rpsG Small ribosomal subunit protein uS7 in Klebsiella pneumoniae [A0A0H3H3X4]

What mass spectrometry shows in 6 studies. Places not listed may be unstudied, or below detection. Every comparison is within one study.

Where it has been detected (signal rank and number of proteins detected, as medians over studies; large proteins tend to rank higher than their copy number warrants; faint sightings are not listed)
* cultured cells; rank 84 of 1500 (6 studies, 12 to 120)

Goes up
* lyophilized vs flash-frozen cell pellets before bead-beating [cultured Klebsiella pneumoniae multi-drug resistant clinical isolate KC32 cells grown in LB broth]: 3.1x (n=5)
* lyophilized vs flash-frozen cell pellets before bead-beating [cultured Klebsiella pneumoniae multi-drug resistant clinical isolate KC89 cells grown in LB broth]: 2.6x (n=3)